== Saccharomyces cerevisiae Alpha-1,3/1,6-mannosyltransferase ALG2 (ALG2) [P43636] ==

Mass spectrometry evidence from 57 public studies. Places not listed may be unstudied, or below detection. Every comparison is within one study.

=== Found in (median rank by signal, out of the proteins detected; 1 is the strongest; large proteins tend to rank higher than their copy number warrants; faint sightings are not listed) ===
- meiotic cells; #990 of 2600 (1 study)
- cultured cells; #1600 of 3700 (47 studies, middle half 1400 to 1800)

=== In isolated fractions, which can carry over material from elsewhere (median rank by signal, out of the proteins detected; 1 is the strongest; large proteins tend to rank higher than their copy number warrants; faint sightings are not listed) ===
- cultured cells, ER membranes, Rtn1 immunoisolation; #130 of 1600 (1 study)
- cultured cells, ER membranes, Elo3 immunoisolation; #160 of 2100 (1 study)
- cultured cells, vacuolar membrane; #300 of 2600 (1 study)
- cultured cells, carbonate-washed membranes; #520 of 2900 (1 study)
- cultured cells, 6,000 g pellet; #740 of 4000 (1 study)
- cultured cells, mitochondria; #670 of 2900 (2 studies, 570 to 780)
- cultured cells, ribosomes; #570 of 1900 (1 study)
- cultured cells, insoluble fraction; #760 of 3000 (2 studies, 750 to 780)
- cultured cells, nucleus; #860 of 3400 (1 study)
- cultured cells, 3,000 g pellet; #1000 of 3900 (1 study)
- cultured cells, 12,000 g pellet; #1000 of 3600 (1 study)
- cultured cells, 1,000 g pellet; #1100 of 3900 (1 study)

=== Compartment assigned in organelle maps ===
- endoplasmic reticulum; yeast cells

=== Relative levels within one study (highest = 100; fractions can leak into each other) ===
- fractions of cultured cells: ER membranes, Rtn1 immunoisolation 100, carbonate-washed membranes 17, crude membranes 6, whole 3
- fractions of cultured cells: 6,000 g pellet 100, 3,000 g pellet 72, 1,000 g pellet 61, 12,000 g pellet 46, down to 24,000 g pellet 14

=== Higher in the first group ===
- wild-type Saccharomyces cerevisiae cells grown in SCD medium; tunicamycin (4 h) vs untreated: 1.8x (n=4)
- whole-cell homogenate of Saccharomyces cerevisiae (strain SSY122) cells grown in SCD medium; 2 ug/ml tunicamycin (3 h) vs untreated: 1.7x (n=3)

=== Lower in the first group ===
- Saccharomyces cerevisiae cultures (total lysate); 42 °C for 30 min vs 25 °C: 2.9x (n=3)
- Saccharomyces cerevisiae cells; UPF3 deletion vs wild type: 1.8x (n=4)
- clarified lysate of Saccharomyces cerevisiae BY4742 cells from log-phase culture; desiccated and rehydrated soluble fraction vs total lysate: 2.6x (n=3)

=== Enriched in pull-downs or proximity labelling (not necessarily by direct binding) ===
- anti-ALFA pull-downs from Saccharomyces cerevisiae cells; ALFA-tagged Lcb1 pull-down vs untagged control pull-down: 13x (n=3)
- anti-ALFA pull-downs from Saccharomyces cerevisiae cells; ALFA-tagged Lcb1 lacking transmembrane helix 1 pull-down vs untagged control pull-down: 7.1x (n=3)

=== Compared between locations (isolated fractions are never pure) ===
- Saccharomyces cerevisiae cells expressing Elo3 bait grown in SCD complete medium; Elo3-isolated ER membranes vs whole cell lysate: 25x higher (n=3)
- Saccharomyces cerevisiae cells expressing Rtn1 bait grown in SCD complete medium; Rtn1-isolated ER membranes vs whole cell lysate: 20x higher (n=3)